**Rattus norvegicus L-lactate dehydrogenase B chain (Ldhb)**

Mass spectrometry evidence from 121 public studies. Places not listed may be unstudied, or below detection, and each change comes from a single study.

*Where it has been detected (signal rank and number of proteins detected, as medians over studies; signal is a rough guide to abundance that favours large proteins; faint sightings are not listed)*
• cerebellar white matter | rank 10 of 4900 (1 study)
• left ventricle | rank 15 of 5400 (1 study)
• right ventricle | rank 14 of 3200 (2 studies, 13 to 15)
• left atrium | rank 19 of 5600 (1 study)
• right atrium | rank 20 of 5700 (1 study)
• cerebellum molecular layer | rank 21 of 5100 (1 study)
• Sertoli cells | rank 22 of 4400 (1 study)
• trigeminal ganglion | rank 23 of 4800 (1 study)
• heart left ventricle | rank 18 of 3000 (6 studies, 5 to 34)
• heart | rank 17 of 2100 (14 studies, middle half 15 to 22)
• cochlea | rank 21 of 2000 (1 study)
• spinal cord | rank 38 of 5500 (4 studies, 31 to 48)
• cerebral cortex | rank 35 of 3900 (1 study)
• heart ventricle | rank 28 of 2100 (1 study)
• kidney | rank 42 of 4000 (6 studies, 18 to 64)
• brain | rank 42 of 3200 (9 studies, middle half 27 to 50)
• neocortex | rank 45 of 3300 (1 study)
• testis | rank 44 of 3000 (4 studies, 21 to 69)
• frontal cortex | rank 68 of 5800 (2 studies, 55 to 80)
• cardiomyocytes | rank 55 of 3500 (4 studies, 18 to 74)
• nucleus accumbens | rank 73 of 5900 (2 studies, 23 to 120)
• spermatocytes | rank 64 of 4300 (1 study)
• ependymal cells | rank 33 of 1100 (1 study)
• hippocampus | rank 64 of 4000 (11 studies, middle half 42 to 88)
• lateral septum | rank 65 of 3800 (1 study)
• lung | rank 78 of 5100 (3 studies, 18 to 290)
• medial amygdala | rank 74 of 4500 (1 study)
• ovary | rank 60 of 2400 (1 study)
• spinal dorsal horn | rank 51 of 1700 (1 study)
• kidney tubules | rank 130 of 5900 (1 study)
• primitive heart tube | rank 140 of 7100 (1 study)
• skeletal muscle | rank 90 of 2600 (2 studies, 72 to 110)
• muscle | rank 68 of 1400 (1 study)
• cortical neurons | rank 150 of 3300 (2 studies, 110 to 180)
• spermatids | rank 170 of 4200 (1 study)
• neurointermediate lobe of pituitary | rank 220 of 7400 (2 studies, 170 to 270)
• submandibular gland | rank 200 of 4700 (1 study)
• plantaris muscle | rank 100 of 1100 (1 study)
• bone marrow mesenchymal stromal cells | rank 320 of 7300 (1 study)
• glomerulus | rank 340 of 6200 (1 study)
• atrial cardiomyocytes | rank 290 of 4400 (1 study)
• medial prefrontal cortex | rank 300 of 4500 (1 study)
• cerebrospinal fluid | rank 120 of 730 (2 studies, 97 to 150)
• cardiomyocyte-neuron co-culture | rank 250 of 2500 (1 study)
• retina | rank 120 of 520 (2 studies, 48 to 180)
• periodontal ligament | rank 130 of 600 (1 study)
• gastrocnemius muscle | rank 110 of 400 (1 study)
• urine | rank 250 of 1900 (1 study)
• oligodendrocyte precursor cells | rank 360 of 3400 (1 study)
• cardiac fibroblasts | rank 320 of 2800 (1 study)
• spleen | rank 320 of 2600 (1 study)
• thymus | rank 390 of 3800 (1 study)
• visual cortex | rank 280 of 1900 (1 study)
• heart primordium | rank 740 of 7200 (1 study)
• colon | rank 410 of 1800 (1 study)
• NR8383 cells | rank 590 of 3700 (2 studies, 320 to 860)
• C6 cells | rank 330 of 770 (1 study)
• bronchoalveolar lavage fluid | rank 300 of 470 (1 study)
• INS-1 832/13 cells | rank 830 of 3200 (1 study)
• tibialis anterior muscle | rank 370 of 640 (1 study)
• NR8383 macrophages | rank 660 of 1300 (1 study)
• PC12 cells | rank 1100 of 3600 (3 studies, 15 to 2500)
• INS-1E cells | rank 2600 of 10000 (1 study)
• liver | rank 1600 of 3500 (6 studies, 560 to 3700)
• cultured neuronal cells | rank 2400 of 6300 (1 study)
• prostate | rank 2000 of 3900 (1 study)
• INS-1 cells | rank 2300 of 5000 (1 study)

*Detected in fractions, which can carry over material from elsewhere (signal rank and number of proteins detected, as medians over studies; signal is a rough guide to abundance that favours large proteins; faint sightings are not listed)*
• prefrontal cortex, cytosol | rank 22 of 1200 (2 studies, 22 to 23)
• prefrontal cortex, synaptosol | rank 28 of 850 (1 study)
• striatum, membranes | rank 49 of 2400 (1 study)
• frontal cortex, synaptosomes | rank 100 of 6700 (1 study)
• prefrontal cortex, non-synaptic mitochondria | rank 45 of 960 (1 study)
• heart, mitochondria | rank 46 of 790 (1 study)
• neonatal ventricular myocytes, culture medium | rank 43 of 620 (1 study)
• hippocampus, synaptoneurosomes | rank 120 of 3800 (1 study)
• right ventricle, mitochondria | rank 110 of 2500 (1 study)
• liver, microsomes | rank 200 of 5400 (1 study)
• hippocampus, synaptosomes | rank 120 of 2100 (1 study)
• outer renal cortex, depleted of abundant proteins | rank 110 of 1500 (1 study)
• prefrontal cortex, synaptosomes | rank 140 of 1800 (1 study)
• juxtamedullary renal cortex, depleted of abundant proteins | rank 140 of 1500 (1 study)
• brain, synaptic vesicles | rank 210 of 2300 (2 studies, 150 to 270)
• cultured neurons, membranes | rank 230 of 2300 (1 study)
• urine, extracellular vesicles | rank 120 of 410 (1 study)
• INS-1E cells, cytoplasm | rank 1200 of 6800 (1 study)

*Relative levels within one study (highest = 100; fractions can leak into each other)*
• left ventricle 100, right ventricle 98, left atrium 51, right atrium 50
• heart 100, brain 28, kidney 20, skeletal muscle 15, down to liver 1
• kidney 100, testis 52, skeletal muscle 39, lung 18
• brain 100, kidney 99, testis 55, liver 3
• fractions of INS-1E cells: cytoplasm 100, whole 26, nucleus 1, membranes 1

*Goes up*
• 7-day myotubes vs undifferentiated myoblasts [membrane-enriched fraction of rat L6 myoblast cell line differentiated into myotubes]: 1.9x (n=3)
• pregnancy (day 18 of gestation) vs non-pregnant [liver of adult female Wistar rats]: 2.2x (n=7)

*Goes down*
• MCAO with 7 days reperfusion vs sham [right cerebral cortex of adult rats]: 1.7x (n=4)
• Tbx18 transduction vs GFP transduction [neonatal rat ventricular myocytes in culture]: 2x (n=5)

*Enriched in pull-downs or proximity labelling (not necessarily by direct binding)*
• biotinylated (+H2O2) vs non-activated (-H2O2) Cavβ2b-APEX2 pull-down [streptavidin pull-downs from adult rat cardiomyocytes expressing Cavβ2b-V5-APEX2, treated with biotin-phenol]: 13x (n=3)

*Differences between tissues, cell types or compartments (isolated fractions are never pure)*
• synaptic vesicle fraction vs synaptosome fraction [Rattus norvegicus brain]: 2.9x lower (n=3)
• brain vs liver [Rattus norvegicus]: 38x higher (n=3)
• cardiac fibroblasts vs cardiomyocytes [Rattus norvegicus]: 8.2x lower (n=3)
• cytoplasm vs total lysate [Rattus norvegicus INS-1E cells]: 2.6x higher (n=3)
• membrane fraction vs total lysate [Rattus norvegicus INS-1E cells]: 41x lower (n=3)
• nucleus vs total lysate [Rattus norvegicus INS-1E cells]: 27x lower (n=3)
• kidney vs lung [Rattus norvegicus]: 6.4x higher (n=8, technical repeats)
• kidney vs liver [Rattus norvegicus]: 32x higher (n=3)
• tubules vs glomeruli, after ex vivo perifusion [Rattus norvegicus]: 3.5x higher (n=3)
• left atrium vs left ventricle [heart tissue of rats]: 2x lower (n=3)
• liver vs brain [Rattus norvegicus]: 130x lower (n=8, technical repeats)
• lung vs kidney [Rattus norvegicus]: 5.8x lower (n=4)
• skeletal muscle vs liver, both fresh frozen [Rattus norvegicus]: 140x higher (n=4)
• right atrium vs right ventricle [heart tissue of rats]: 2x lower (n=3)
• skeletal muscle vs heart [Rattus norvegicus]: 5.6x lower (n=8, technical repeats)
• leg muscle vs kidney [Rattus norvegicus]: 2.3x lower (n=4)
• testis vs liver, both fresh frozen [Rattus norvegicus]: 50x higher (n=4)
• testis vs kidney [Rattus norvegicus]: 1.9x lower (n=4)
• testis vs liver [Rattus norvegicus]: 15x higher (n=3)